**MGD1 Monogalactosyldiacylglycerol synthase 1, chloroplastic, Arabidopsis thaliana**

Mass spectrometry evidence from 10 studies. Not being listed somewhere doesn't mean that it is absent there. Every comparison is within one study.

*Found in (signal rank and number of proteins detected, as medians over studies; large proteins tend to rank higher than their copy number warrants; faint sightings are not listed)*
* shoot  no. 1900 of 6100 (2 studies, 1100 to 2600)
* whole plant  no. 2700 of 5600 (4 studies, 2100 to 3200)
* seedling  no. 3400 of 6100 (4 studies, 2100 to 4300)

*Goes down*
* shoots of Arabidopsis thaliana seedlings | 48 h phosphate resupply vs continued phosphate starvation | 3.6-fold (n=4)